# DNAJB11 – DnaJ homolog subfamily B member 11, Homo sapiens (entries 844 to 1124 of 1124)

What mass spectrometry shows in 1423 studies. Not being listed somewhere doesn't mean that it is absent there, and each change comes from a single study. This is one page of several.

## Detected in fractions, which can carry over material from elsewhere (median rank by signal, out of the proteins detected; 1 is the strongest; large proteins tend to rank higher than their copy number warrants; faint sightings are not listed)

AMO-1 cells, cell surface: no. 380 of 2600 (3 studies, 330 to 580)
glioblastoma cells, mitochondria-associated membranes: no. 670 of 7500 (1 study)
retinal pigment epithelium, mitochondria-enriched fraction: no. 510 of 4100 (1 study)
NLF cells, plasma membrane: no. 520 of 4300 (1 study)
HEK293T cells, gel filtration complex fractions: no. 310 of 1500 (1 study)
DOK cells, migrasomes: no. 380 of 2300 (1 study)
HEK293 cells, exported nanoparticle-condensate complexes: no. 400 of 2500 (1 study)
metastatic melanoma tissue, extracellular vesicles: no. 620 of 6000 (1 study)
SW1573 cells, culture medium: no. 260 of 970 (1 study)
SH-SY5Y cells, plasma membrane: no. 560 of 4600 (1 study)
K562 cells, mitochondria soluble fraction: no. 390 of 2200 (1 study)
NBL-S cells, plasma membrane: no. 580 of 4800 (1 study)
fibroblasts, mitochondria: no. 420 of 2300 (1 study)
16HBE14o- cells, microvesicles (Homo sapiens with Mycobacteroides abscessus): no. 580 of 4500 (1 study)
plasma cells, cell surface: no. 520 of 3500 (1 study)
HCT116 cells, membranes: no. 540 of 3800 (1 study)
iPSC-derived cortical neurons, insoluble fraction: no. 520 of 3200 (1 study)
SW480 cells, culture medium: no. 560 of 3700 (2 studies, 270 to 850)
NGP cells, plasma membrane: no. 700 of 5500 (1 study)
REH cells, cell surface: no. 450 of 2300 (1 study)
BEL-1 cells, cell surface: no. 450 of 2300 (1 study)
iPSC-derived cardiomyocytes, culture medium: no. 380 of 1500 (1 study)
SW480 cells, extracellular vesicles: no. 440 of 2000 (1 study)
liver, microsomes: no. 620 of 3800 (1 study)
ASC52telo cells, extracellular vesicles: no. 610 of 3700 (1 study)
colorectal cancer organoids, culture medium: no. 610 of 3700 (1 study)
MOLM-13 cells, mitochondria: no. 470 of 2100 (1 study)
pancreatic cancer cell lines, nucleus: no. 550 of 2800 (1 study)
K562 cells, mitochondria insoluble fraction: no. 540 of 2700 (1 study)
KM12L4a cells, culture medium: no. 550 of 2700 (1 study)
rhabdomyosarcoma cells, membranes: no. 710 of 4500 (1 study)
appendix, lysosome-enriched fraction: no. 500 of 2100 (1 study)
virions (Human betaherpesvirus 5 with Homo sapiens): no. 460 of 1800 (1 study)
HT-29 cells, culture medium: no. 510 of 2200 (1 study)
HCT116 cells, culture medium: no. 540 of 2400 (1 study)
K562 cells, NP-40-soluble fraction: no. 810 of 5400 (1 study)
Ewing sarcoma xenograft tumors, plasma membrane (Homo sapiens with Mus musculus): no. 480 of 1800 (1 study)
ARH-77 cells, cell surface: no. 570 of 2500 (1 study)
umbilical vein endothelial cells, mitochondria: no. 620 of 2900 (1 study)
THP-1 cells, culture medium: no. 510 of 2000 (1 study)
N/TERT keratinocytes, cell surface: no. 610 of 2800 (1 study)
brain microvascular endothelial cells, extracellular vesicles: no. 630 of 2900 (1 study)
HEK293 cells, mitochondria: no. 700 of 3400 (5 studies, 300 to 890)
NCCIT cells, membranes: no. 700 of 3400 (1 study)
virions (Zaire ebolavirus with Homo sapiens): no. 700 of 3300 (1 study)
fibroblasts, organelles: no. 1000 of 6700 (1 study)
platelets, secretome: no. 540 of 1900 (1 study)
K562 cells, lysosomal insoluble fraction: no. 750 of 3600 (1 study)
Man-13 embryonic stem cells, culture medium: no. 610 of 2300 (1 study)
SK-N-BE(2)-C cells, plasma membrane: no. 900 of 4900 (1 study)
HEK293T cells, mitochondria: no. 690 of 2800 (2 studies, 690 to 700)
IMR-90 cells, soluble fraction: no. 1100 of 7100 (1 study)
U2OS cells, mitochondria-enriched membranes: no. 830 of 3900 (1 study)
fibroblasts, organelles (Homo sapiens with Murine respirovirus): no. 1100 of 6700 (1 study)
colorectal cancer cell lines, culture medium: no. 870 of 4100 (1 study)
3D bone model, culture medium: no. 650 of 2300 (1 study)
HEK293T cells, lysosomes: no. 720 of 2700 (1 study)
KBM-7 cells, chromatin: no. 780 of 3200 (1 study)
vascular smooth muscle cells, extracellular vesicles: no. 860 of 3900 (1 study)
HAP1 cells, mitochondria: no. 730 of 2700 (1 study)
pancreatic cancer cell lines, cell surface: no. 830 of 3600 (1 study)
engineered vascular tissue, ECM-enriched extract (guanidine): no. 1300 of 7800 (1 study)
MIA PaCa-2 cells, membranes: no. 680 of 2300 (1 study)
HEK293T cells, extracellular vesicles: no. 930 of 4200 (1 study)
pancreatic ductal adenocarcinoma cells, secretome: no. 820 of 3100 (1 study)
BEAS-2B cells, cytoplasm: no. 920 of 3800 (1 study)
MDA-MB-231 cells, membranes: no. 990 of 4300 (1 study)
fibroblasts, mitochondria-enriched membranes: no. 840 of 3100 (1 study)
foreskin fibroblasts, cytoplasm: no. 1200 of 5900 (1 study)
IMR-90 cells, insoluble fraction: no. 1400 of 7300 (1 study)
HNSCC cell lines, culture medium: no. 880 of 3000 (1 study)
HEK293F cells, cytoplasm: no. 1200 of 5700 (1 study)
HBEC34-KT cells, culture medium: no. 1200 of 5000 (1 study)
A549 cells, late endosomes (Homo sapiens with Influenza A virus): no. 1400 of 7200 (1 study)
HCT116 cells, nucleus: no. 1100 of 4100 (2 studies, 1000 to 1100)
cancer-associated fibroblasts, culture medium: no. 1100 of 4100 (1 study)
bronchial epithelial cells, mucus: no. 1000 of 4000 (1 study)
pancreatic cancer cell lines, culture medium: no. 1100 of 4100 (1 study)
Huh7 cells, cytoplasm: no. 1300 of 5700 (1 study)
nasal epithelial cells, mucus: no. 1100 of 4000 (1 study)
fibroblasts, nucleus (Homo sapiens with Murine respirovirus): no. 1400 of 6600 (1 study)
engineered vascular tissue, soluble extract: no. 1600 of 8100 (1 study)
A549 cells, early endosomes (Homo sapiens with Influenza A virus): no. 1500 of 7400 (1 study)
LAPC-4 cells, extracellular vesicles: no. 1400 of 5600 (1 study)
fibroblasts, nucleus: no. 1500 of 6600 (1 study)
HEK293 cells, soluble fraction: no. 1300 of 4300 (1 study)
iPSC-derived cardiac fibroblast matrix, decellularized extracellular matrix: no. 1700 of 5700 (1 study)
cerebral cortex, microvessels: no. 1700 of 6100 (1 study)

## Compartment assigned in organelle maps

endoplasmic reticulum: Flp-In 293 cells, MRC-5 cells, fibroblasts, HFFF2 cells, U2OS cells, liver, HEK293 cells, SGBS adipocytes, THP-1 cells, iNeurons, CFBE41o- cells, A549 cells

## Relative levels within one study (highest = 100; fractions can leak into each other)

foreskin fibroblasts 100, embryoid bodies 57, induced pluripotent stem cells 53
induced pluripotent stem cells 100, HT-29 cells 87, RKO cells 29
BV-173 cells cell surface 100, TOM-1 cells cell surface 60, SUP-B15 cells cell surface 55, SEM cells cell surface 43, down to BEL-1 cells cell surface 17
HL-60 cells 100, MM1 cells 69, THP-1 cells 66, Kasumi-1 cells 61, down to RS4;11 cells 23
fractions of trophectoderm stem cells: nanovesicles 100, whole 95, extracellular vesicles 46
stromal vascular fraction 100, adipocytes 66, white adipose tissue 41
U2OS cells 100, HCT116 cells 97, RPE1 cells 82, HEK293T cells 50
Huh7 cells 100, PLC/PRF/5 cells 98, Hep3B cells 88, HepG2 cells 87, down to HLE cells 36
colorectal cancer cell lines culture medium 100, cancer-associated fibroblasts culture medium 85, pancreatic cancer cell lines culture medium 75, lung cancer cell lines culture medium 54
MIA PaCa-2 cells 100, PANC-1 cells 88, SW1990 cells 62, AsPC-1 cells 57, down to HPAC cells 43
Huh7 cells 100, PLC/PRF/5 cells 99, Hep3B cells 88, HepG2 cells 88, down to HLE cells 37
NCI-H1437 cells culture medium 100, NCI-H1975 cells culture medium 45, NCI-H23 cells culture medium 11
PANC-1 and stellate cell co-culture 100, PANC-1 cells 97
CaOV3 cells 100, NIH:OVCAR-3 cells 75, A2780 cells 70, IGROV1 cells 70, down to ES-2 cells 35
BT-549 cells 100, MCF10A cells 90, MDA-MB-231 cells 46
fractions of HEK293T cells: REEP5-positive ER membrane vesicles 100, microsomes 13, whole 5
fractions of HEK293T cells: SEC61b-positive ER membrane vesicles 100, microsomes 17, whole 8
fractions of MDA-MB-231 cells: motile vesicles 100, large extracellular vesicles 74, blebbisomes 47, small extracellular vesicles 8

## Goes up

22Rv1 prostate cancer cells vs benign RWPE-1 cells, both in MEM — human 22Rv1 prostate cancer cells vs human RWPE-1 benign prostate epithelial cells — 2.1× (n=3)
tunicamycin vs untreated, in parental cells — human A375 melanoma cells — 2.6× (n=3, technical repeats)
Crohn's disease affected area vs control — ascending colon biopsies from pediatric patients — 2.1× (n=32)
EBV infection (14 days) vs uninfected — primary B cells isolated from human peripheral blood and cultured — 1.7× (n=3)
EBV infection (28 days) vs uninfected — primary B cells isolated from human peripheral blood and cultured — 2× (n=3)
ARDS vs healthy control — sorted CD14++CD16- classical blood monocytes of adults — 3.3× (n=4)
adipogenic differentiation (14 days) vs undifferentiated — human bone marrow-derived mesenchymal stromal cells expanded in culture — 1.8× (n=5)
Torin plus ATR inhibitor vs Torin alone — cultured human cells (FamC set) — 1.4× (n=4)
STM METTL3 inhibitor vs DMSO — cultured human cells — 1.6× (n=4)
TXNIP knockout vs non-targeting control — serum-free conditioned medium (secretome) of human DLD1 colorectal cancer cells — 1.7× (n=3)
toxic epidermal necrolysis vs healthy skin — pan-cytokeratin-positive keratinocytes laser-microdissected from FFPE skin biopsies of people — 2.1× (n=5)
Barrett's esophagus vs normal esophagus — esophageal biopsies from humans — 4.1× (n=5)
differentiated glioma cells vs glioma stem-like cells — conditioned medium of patient-derived human glioblastoma cell lines MGG4, MGG6 and MGG8 — 6.1× (n=3)
5 µM FRB44 vs untreated — patient-derived GNS166 glioma stem cells cultured as adherent neural stem cell cultures — 1.8× (n=4)
5 µM FRB56 vs untreated — patient-derived GNS166 glioma stem cells cultured as adherent neural stem cell cultures — 1.9× (n=4)
YRDC knockdown vs control knockdown, both in high threonine medium — human GSC456 glioblastoma stem cells — 1.3× (n=4)
E326K GCase overexpression vs empty vector — human Flp-In T-REx HEK293 cells inducibly expressing V5-FLAG-tagged GCase or empty vector — 1.8× (n=2)
L444P GCase overexpression vs empty vector — human Flp-In T-REx HEK293 cells inducibly expressing V5-FLAG-tagged GCase or empty vector — 1.5× (n=2)
chronic heat stress 39 °C for 4 days vs 37 °C, Hsp90α knockout — human HEK293T cells — 1.7× (n=3)
MG132 vs DMSO in complete medium — human HEK293T cells — 1.5× (n=4)
MG132 vs DMSO in cysteine-free medium — human HEK293T cells — 1.5× (n=4)
day 12 of HC3X differentiation vs day 0 undifferentiated — human induced pluripotent stem cells undergoing hepatogenic differentiation — 1.6× (n=4)
day 20 of HC3X differentiation vs day 0 undifferentiated — human induced pluripotent stem cells undergoing hepatogenic differentiation — 1.7× (n=4)
HCMV infection (72 h) vs mock, in wild-type cells — human HFF-1 foreskin fibroblasts — 1.5× (n=4)
RSL3 vs vehicle (DMSO) — human HT-1080 fibrosarcoma cells — 1.3× (n=3)
MERS-CoV infection (24 h) vs mock — human Huh7 hepatoma cells — 1.4× (n=3)
day 7 vs day 0 of differentiation — human imBMEP-A immortalized bone marrow erythroid progenitor cells — 2.9× (n=8)
ATG12 knockout vs wild type — human H9 embryonic stem cell-derived induced neurons at day 20 of differentiation — 1.5× (n=4)
day 7 of neuronal induction vs undifferentiated iPSCs — human iPSC-derived cells carrying doxycycline-inducible NGN2, cultured feeder-free — 1.6× (n=3)
day 14 of neuronal induction vs undifferentiated iPSCs — human iPSC-derived cells carrying doxycycline-inducible NGN2, cultured feeder-free — 1.6× (n=3)
JC polyomavirus infection (day 14) vs mock infection — small extracellular vesicles from the supernatant of human iPSC-derived astrocytes — 1.5× (n=4)
JC polyomavirus infection (day 21) vs mock infection — small extracellular vesicles from the supernatant of human iPSC-derived astrocytes — 1.6× (n=4)
JC polyomavirus infection (day 28) vs mock infection — small extracellular vesicles from the supernatant of human iPSC-derived astrocytes — 2.1× (n=4)
day 60 vs day 5 of maturation, cTnC D65A mutant — human iPSC-derived cardiomyocytes — 2.3× (n=3)
iPSC-derived endothelial cells (day 21) vs undifferentiated iPSCs — human iPSC-derived endothelial cells vs human induced pluripotent stem cells — 2.3× (n=3)
day 17 of differentiation vs day 0 — human induced pluripotent stem cells differentiated into keratinocytes in culture — 1.5× (n=5)
day 3 vs day 0 of doxycycline-induced NGN3 differentiation — human NGN3-inducible iPSC-derived neurons (NGN3m line) differentiated in culture — 1.5× (n=3)
day 5 vs day 0 of doxycycline-induced NGN3 differentiation — human NGN3-inducible iPSC-derived neurons (NGN3m line) differentiated in culture — 1.9× (n=3)
day 7 of differentiation vs day 0 iPSCs — human Ff-I01 iPSCs differentiated into hepatocyte-like cells in 2D culture — 2.8× (n=3)
day 9 of differentiation vs day 0 iPSCs — human Ff-I01 iPSCs differentiated into hepatocyte-like cells in 2D culture — 2× (n=3)
day 11 of differentiation vs day 0 iPSCs — human Ff-I01 iPSCs differentiated into hepatocyte-like cells in 2D culture — 1.4× (n=3)
day 13 of differentiation vs day 0 iPSCs — human Ff-I01 iPSCs differentiated into hepatocyte-like cells in 2D culture — 2.2× (n=3); this study has 2 more such comparisons
CTL019 CAR-T cells (3 days) vs no CAR-T cells, non-targeting control — human JeKo-1 mantle cell lymphoma cells with CRISPR activation — 1.6× (n=3)
differentiation day 3 (72 h) vs proliferating myoblasts (day -1) — immortalized human KM155C25 skeletal muscle satellite cells — 1.4× (n=3)
differentiation day 4 (96 h) vs proliferating myoblasts (day -1) — immortalized human KM155C25 skeletal muscle satellite cells — 1.6× (n=3)
hepatocellular carcinoma tumor vs adjacent non-tumorous liver — immune cell-depleted cell pellets (tumor, hepatocyte and stromal cells) from liver tissue of patients with hepatocellular carcinoma — 1.6× (n=29)
compound T (48 h) vs DMSO — human LNCaP cells — 1.6× (n=3)
day 15 of differentiation vs day 0, wild type — human LUHMES cells differentiated towards neurons in culture — 2× (n=3)
lung tumor vs normal tumor-adjacent tissue — lung tissue of non-small cell lung cancer patients — 1.5× (n=25)
TGF-β1 (10 days) vs untreated — human MCF10A cells — 1.3× (n=2)
palbociclib (7 days) vs DMSO, in serum-containing medium — human MDA-MB-231 breast cancer cells — 1.5× (n=2)
palbociclib (7 days) vs DMSO, serum-free medium for the last 24 h — human MDA-MB-231 breast cancer cells — 1.4× (n=3)
E14 (1 µM, 18 h) vs DMSO — human MM.1S multiple myeloma cells — 1.7× (n=4)
IGF1 supplementation vs none, day 3 of differentiation — primary human myotubes differentiated in culture from skeletal muscle myoblasts in serum-free medium — 1.6× (n=4)
JWJ-01-306 (5 days) vs DMSO — human pancreatic ductal adenocarcinoma cells — 1.7× (n=3)
day 59 duct-like organoids vs day 13 pancreatic progenitors — pancreatic cells differentiated in vitro from human embryonic stem cell line HUES8 — 1.9× (n=3)
5 uM brequinar (7 days) vs DMSO — human PaTu-8902 pancreatic cancer cells — 1.4× (n=3)
PC3 prostate cancer cells vs benign RWPE-1 cells, both in MEM — human PC3 prostate cancer cells vs human RWPE-1 benign prostate epithelial cells — 1.6× (n=3)
retinoic acid in 10% FBS for 6 days vs undifferentiated — human SH-SY5Y neuroblastoma cells — 2.2× (n=3)
retinoic acid then retinoic acid plus TPA in 10% FBS for 6 days vs undifferentiated — human SH-SY5Y neuroblastoma cells — 2.4× (n=3)
retinoic acid in 3% FBS for 6 days vs undifferentiated — human SH-SY5Y neuroblastoma cells — 1.6× (n=3)
retinoic acid then retinoic acid plus TPA in 3% FBS for 6 days vs undifferentiated — human SH-SY5Y neuroblastoma cells — 2.1× (n=3)
500 nM decitabine vs untreated — human SKOV3-IP1 ovarian cancer cells — 1.8× (n=3)
FB23-2 (8 µM, 24 h) vs DMSO — patient-derived SU-DIPGXIII diffuse midline glioma cells — 2.1× (n=3)
oxaliplatin vs untreated, both with OGT knockdown — human SW620 colorectal cancer cells — 2.3× (n=3)
20 nm ammonium gold nanoparticles (15 µg/mL, 24 h) vs untreated — undifferentiated human THP-1 monocytic cells — 1.6× (n=3)
MVA infection (12 h) vs mock-infected (12 h) — PMA-differentiated human THP-1 macrophages — 1.4× (n=2)
MVA infection with cytosine arabinoside (12 h) vs mock-infected (12 h) — PMA-differentiated human THP-1 macrophages — 1.3× (n=2)
temozolomide for 6 days vs untreated — human U251 glioblastoma cells under continuous temozolomide treatment — 1.7× (n=5)
temozolomide for 10 days vs untreated — human U251 glioblastoma cells under continuous temozolomide treatment — 1.6× (n=5)
1 nM R1881 for 28 h vs DMSO — human VCaP prostate cancer cells after 2 days in hormone-deprived medium — 1.6× (n=3)
reconditioning with whole blood vs decellularized — tissue-engineered human veins — 1.6× (n=15)

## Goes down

day 70 vs day 0 of differentiation — human cerebral organoids derived from stem cells — 1.3× (n=4)
Torin vs DMSO — cultured human cells (FamC set) — 1.5× (n=4)
3D bioreactor vs 2D plate culture, exomeres — conditioned medium of human DiFi colorectal cancer cells — quantified only in Exomere 2D (n=3)
3D bioreactor vs 2D plate culture, supermeres — conditioned medium of human DiFi colorectal cancer cells — quantified only in Supermere 2D (n=3)
neoplastic parenchyma vs histologically healthy acinar parenchyma — microdissected parenchymal regions of pancreas from pancreatic ductal adenocarcinoma patients — 3.6× (n=9)
HNF4A DNA-binding domain deletion vs wild type, at day 9 — hepatic progenitor cells (day 9 of differentiation) derived from human embryonic stem cells — 1.8× (n=4)
5 uM alpha-amanitin (24 h) vs DMSO control — secretome (conditioned medium) of human Huh-7 cells — 1.4× (n=2)
iPSC 201B7 vs parental dermal fibroblasts — human induced pluripotent stem cells 201B7 vs human dermal fibroblasts HDF1388 in culture — 2.1× (n=3)
chronic BRAF-inhibitor resistant vs parental, both DMSO-treated — human K029A melanoma cells — 2.2× (n=3)
CL1-5 cell line vs CL1-0 cell line — membrane proteins from human lung adenocarcinoma cell lines — 1.6× (n=3)
palbociclib (7 days) vs DMSO — serum-free culture medium of human MDA-MB-231 breast cancer cells — 2.2× (n=3)
MDA-MB-231 triple-negative breast cancer cells vs non-tumorigenic MCF-10A cells — human MDA-MB-231 breast cancer cells vs human MCF-10A breast epithelial cells — 1.9× (n=9)
radioresistant vs parental (radiosensitive) — human MDA-MB-231 triple-negative breast cancer cells — 1.9× (n=3)
100 nM crenolanib vs DMSO control — extracellular vesicles secreted by human MOLM-14 acute myeloid leukemia cells — 1.5× (n=3)
10 nM crenolanib plus 50 nM HPI-1 vs DMSO control — extracellular vesicles secreted by human MOLM-14 acute myeloid leukemia cells — 1.4× (n=3)
acinar cell carcinoma vs normal — formalin-fixed paraffin-embedded pancreas tissue from people — 2× (n=9)
pancreatoblastoma vs normal — formalin-fixed paraffin-embedded pancreas tissue from people — 3.1× (n=9)
pancreatic ductal adenocarcinoma vs normal — formalin-fixed paraffin-embedded pancreas tissue from people — 3× (n=9)
pancreatoblastoma vs acinar cell carcinoma — formalin-fixed paraffin-embedded pancreas tissue from people — 1.6× (n=10)
10 µM TBBPA vs DMSO (4 days) — in vitro differentiated human SGBS adipocytes — 1.8× (n=4)
10 µM TBBPA vs DMSO (8 days) — in vitro differentiated human SGBS adipocytes — 2.1× (n=4)
10 µM TCBPA vs DMSO (8 days) — in vitro differentiated human SGBS adipocytes — 1.8× (n=4)
TNF plus cycloheximide (24 h) vs before treatment — culture supernatant of human THP-1 cells — 3.9× (n=4)

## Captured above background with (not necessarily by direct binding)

calnexin-HA pull-down vs untagged-cell pull-down, mock-infected — anti-HA pull-downs of ER-enriched post-mitochondrial fractions from human A549 cells — quantified only in CNX-HA mock (n=6)
TMEM192-HA Lyso-IP of wild type cells vs cells without HA tag — anti-HA Lyso-IP from human ARPE19 cells — 2.8× (n=4)
3xFLAG-AMBRA1 pull-down vs 3xFLAG alone — anti-FLAG pull-downs from human BT-12 atypical teratoid rhabdoid tumor cells — 2.4× (n=5)
3xFLAG-AMBRA1 pull-down vs 3xFLAG alone — anti-FLAG pull-downs from human BT-16 atypical teratoid rhabdoid tumor cells — 2.1× (n=5)
3xFLAG-AMBRA1 pull-down vs 3xFLAG alone, both with pevonedistat — anti-FLAG pull-downs from human CHLA-266 atypical teratoid rhabdoid tumor cells — 2.4× (n=5)
TCL1A antibody pull-down vs IgG isotype control — immunoprecipitates from human chronic lymphocytic leukemia cells vs immunoprecipitates from human B-cell lysates — 2.7× (n=3)
cetuximab (EGFR) pull-down vs mouse IgG, CL68 cells — immunoprecipitates from human CL68 lung adenocarcinoma cells (EGFR Del19/T790M) — quantified only in CL68 EGFR (n=3)
RP11-433J24.5 microprotein pull-down vs FLAG control — anti-FLAG pull-downs from human cells expressing FLAG-tagged constructs — 8.5× (n=3)
GFP-ERCC1 R156W pull-down vs GFP alone, untreated — anti-GFP pull-downs from human ERCC1-deficient cells expressing GFP constructs — 15× (n=4)
GFP-ERCC1 R156W pull-down vs GFP alone, after UV — anti-GFP pull-downs from human ERCC1-deficient cells expressing GFP constructs — 6.4× (n=4)
COA7-Flag pull-down vs wild-type control, Triton X-100 — anti-FLAG pull-downs from human cultured cells — 3.4× (n=3)
IL-12alpha co-IP vs empty vector, both UV-irradiated — co-immunoprecipitates from transfected human cells — 24× (n=3)
IL-23alpha co-IP vs empty vector, both UV-irradiated — co-immunoprecipitates from transfected human cells — 8.1× (n=3)
TXNDC15-GFP pull-down vs control IP — GFP pull-downs from human cultured epithelial cells — 3.3× (n=2)
anti-PDZD8 immunoprecipitation vs no-antibody control — immunoprecipitates from DSP-crosslinked human HCT116 cells — 3.4× (n=3)
anti-Protrudin immunoprecipitation vs no-antibody control — immunoprecipitates from DSP-crosslinked human HCT116 cells — 5.4× (n=3)
GFP-METTL9 pull-down vs GFP alone — GFP-Trap pull-downs from human HEK-293 T-REx Flp-In cells — quantified only in GFP-METTL9 (n=3)
wild-type GCase pull-down vs empty vector control — anti-FLAG pull-downs from human Flp-In T-REx HEK293 cells inducibly expressing V5-FLAG-tagged GCase or empty vector — 5.7× (n=2)
E326K GCase pull-down vs empty vector control — anti-FLAG pull-downs from human Flp-In T-REx HEK293 cells inducibly expressing V5-FLAG-tagged GCase or empty vector — 5.5× (n=2)
L444P GCase pull-down vs empty vector control — anti-FLAG pull-downs from human Flp-In T-REx HEK293 cells inducibly expressing V5-FLAG-tagged GCase or empty vector — 5.4× (n=2)
FLAG-POLR3B wild type pull-down vs empty FLAG vector, both with riluzole — anti-FLAG pull-downs from human HEK293 cells transfected with FLAG-tagged constructs — quantified only in WT riluzole (n=3)
FLAG-POLR3B R103H pull-down vs empty FLAG vector, both with riluzole — anti-FLAG pull-downs from human HEK293 cells transfected with FLAG-tagged constructs — quantified only in R103H riluzole (n=3)
SLC12A6 pull-down vs GFP-SH control pull-down — Strep-Tactin pull-downs from human HEK293 cells with doxycycline-induced tagged protein expression — 6.4× (n=2)
AMP-Rlig1 pull-down vs bead control, unstressed cells — pull-downs with recombinant AMP-Rlig1 from lysates of human HEK293 Rlig1-knockout cells vs pull-downs with beads alone from lysates of human HEK293 Rlig1-knockout cells — 7.3× (n=3)
K57A-Rlig1 pull-down vs bead control, unstressed cells — pull-downs with recombinant K57A-Rlig1 from lysates of human HEK293 Rlig1-knockout cells vs pull-downs with beads alone from lysates of human HEK293 Rlig1-knockout cells — 13× (n=3)
AMP-Rlig1 pull-down vs bead control, menadione-treated cells — pull-downs with recombinant AMP-Rlig1 from lysates of human HEK293 Rlig1-knockout cells vs pull-downs with beads alone from lysates of human HEK293 Rlig1-knockout cells — 9.1× (n=3)
K57A-Rlig1 pull-down vs bead control, menadione-treated cells — pull-downs with recombinant K57A-Rlig1 from lysates of human HEK293 Rlig1-knockout cells vs pull-downs with beads alone from lysates of human HEK293 Rlig1-knockout cells — 16× (n=3)
GFP-TRIB2 pull-down vs GFP alone — anti-GFP pull-downs from human HEK293T cells transiently expressing GFP-fusion proteins — quantified only in TRIB2 (n=3)
ALFA-calnexin pull-down vs empty vector pull-down — anti-ALFA pull-downs from human HEK293T CNX knockout cells — quantified only in ALFA-CNX (n=3)
GPER1-APEX2 proximity labelling vs APEX2-NES control — streptavidin pull-downs of biotinylated proteins from human HEK293T cells transiently expressing APEX2 fusion proteins — 12× (n=3)
GPER1-APEX2 with estradiol vs APEX2-NES control — streptavidin pull-downs of biotinylated proteins from human HEK293T cells transiently expressing APEX2 fusion proteins — 12× (n=3)
Af1521 beads vs empty beads, with wild-type PARP14 expressed — Af1521 macrodomain pull-downs from human HEK293T cells expressing YFP-PARP14 vs empty control-bead pull-downs from human HEK293T cells expressing YFP-PARP14 — quantified only in WT Af1521 (n=5, technical repeats)
PLD3-FLAG pull-down vs untagged PLD3 control — anti-FLAG pull-downs from human HEK293T cells co-expressing PLD3 and FICD — 7.1× (n=3)
TOMM22-FLAG pull-down vs empty vector pull-down — anti-FLAG pull-downs from mitochondria of human HEK293T cells — 2.2× (n=4)
RPL28-9xFLAG pull-down vs parental HEK293T pull-down — anti-FLAG pull-downs from human HEK293T cells — 2.1× (n=4)
RPS18-9xFLAG pull-down vs parental HEK293T pull-down — anti-FLAG pull-downs from human HEK293T cells — 2× (n=4)
ATG7(2) pull-down vs empty vector pull-down — anti-FLAG pull-downs from human Huh7 cells — 3× (n=3)
ATG7(2) pull-down vs uninduced control pull-down — anti-FLAG pull-downs from human Huh7 cells — 2.8× (n=3)
3D spheroids (tumor-initiating cell enriched) vs 2D culture — human L3.6pl pancreatic cancer cells — 1.5× (n=2)
GFP-WDR34 wild type pull-down vs GFP alone — GFP-Trap pull-downs from human RPE1 WDR34 knockout cells stably expressing GFP-tagged proteins — 2.9× (n=2)
NS4B BioID vs negative control — BioID proximity-labelled proteins from human T-REx HEK293 cells — 5.6× (n=4)
GFP-VPS4a pull-down vs GFP control pull-down — anti-GFP pull-downs from human U2OS cells — 5.3× (n=3)

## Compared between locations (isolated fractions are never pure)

embryonal carcinoma cells vs foreskin fibroblasts — Homo sapiens — 1.5× lower (n=3)
primary adipocytes vs stromal vascular fraction — Homo sapiens — 1.5× lower (n=7)
heparin cation exchange peak vs protein extract — guanidine-HCl extracts of thoracic aortic aneurysm tissue from patients — 3.4× higher (n=4)
blood outgrowth endothelial cells vs umbilical vein endothelial cells, both untreated — Homo sapiens — 1.6× higher (n=3)
density fraction 4 (endo-lysosomal-enriched EVs) vs fraction 1 (plasma membrane-enriched EVs) — extracellular vesicles isolated by density gradient from postmortem brain tissue of individuals with Alzheimer's disease — 2.7× higher (n=8)
density fraction 7 (mitochondria-enriched EVs) vs fraction 4 (endo-lysosomal-enriched EVs) — extracellular vesicles isolated by density gradient from postmortem brain tissue of individuals with Alzheimer's disease — 2.4× higher (n=8)
P1 subpopulation vs unfractionated bulk sEVs — Homo sapiens cardiac progenitor cells extracellular vesicles — 2.8× lower (n=4)
membrane/organelle fraction vs cytosol, resting cells — Homo sapiens CD4+ T cells — 2.9× higher (n=3)
isolated cerebral vessels vs bulk cortical tissue — cortical brain tissue of healthy adult humans — 2.8× higher (n=4)
nucleus vs cytoplasm in mock-infected cells — Homo sapiens cultured cells — 3.1× lower (n=4)
fibroblasts vs embryonic stem cells — Homo sapiens — 2× higher (n=3)
fibroblasts vs iPSCs — Homo sapiens — 1.9× higher (n=3)
foreskin fibroblasts vs H9 embryonic stem cells — Homo sapiens — 1.6× higher (n=3)
foreskin fibroblasts vs HS980 embryonic stem cells — Homo sapiens — 1.4× higher (n=3)
nuclear vs cytoplasmic fraction, mock-infected — Homo sapiens foreskin fibroblasts — 3.6× lower (n=3)
plasma membrane vs crude membrane in hCMEC/D3 cells — Homo sapiens hCMEC/D3 cells — 1.5× lower (n=3)
nuclear fraction vs cytoplasmic fraction — Homo sapiens HEK293F cells — 1.9× lower (n=4)
microsomes vs cell lysate — human HEK293T cells expressing cleavable epitope-tagged REEP5 — 2× higher (n=3)
microsomes vs cell lysate — human HEK293T cells expressing cleavable epitope-tagged SEC61b — 2× higher (n=3)
HepG2 cells vs PH5CH hepatocytes — Homo sapiens — 1.6× higher (n=3)
Huh-7 Lunet hepatoma cells vs HEK293 cells — Homo sapiens — 2× higher (n=4)
HUVECs vs iPSCs — Homo sapiens — 1.7× higher (n=3)
KURAMOCHI vs CAOV3 cells — Homo sapiens — 1.6× lower (n=6)
liver sinusoidal endothelial cells vs hepatocytes — Homo sapiens — 3.1× lower (n=3)
low-density vs normal-density neutrophils, both from G-CSF-treated donors — Homo sapiens — 2.4× higher (n=6)
MoVes vs small EVs — extracellular vesicles from human MDA-MB-231 breast cancer cells — 12× higher (n=3)
monocytes vs CD8+ T cells — Homo sapiens — 3× higher (n=4)
hSYN1::dTomato+ neurons vs SOX2::EGFP+ progenitors at day 40 — Homo sapiens — 1.5× higher (n=3)
hSYN1::dTomato+ neurons vs SOX2::EGFP+ progenitors at day 60 — Homo sapiens — 1.3× higher (n=3)
islets vs exocrine tissue, non-pregnant — Homo sapiens — 1.9× lower (n=6)
stroma vs tumor epithelium — Homo sapiens — 3.1× lower (n=15)
regulatory T cells vs conventional CD4+ T cells — Homo sapiens — 1.7× higher (n=3)
RKO cells vs iPSCs — Homo sapiens — 3.4× lower (n=3)
extracellular vesicles vs whole cell lysate — Homo sapiens trophectoderm stem cells — 1.9× lower (n=6)
whole adipose tissue vs stromal vascular fraction — Homo sapiens — 2.2× lower (n=7)

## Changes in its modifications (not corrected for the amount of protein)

K47 acetylation (Q9UBS4): MS-275 (3 µM, 24 h) vs untreated — human HAP1 cells — 1.7× higher (n=3)
S37 phosphorylation (Q9UBS4): vvDD-IL2 vaccinia virus infection vs mock — human PANC-1 pancreatic carcinoma cells — 4.1× higher (n=4)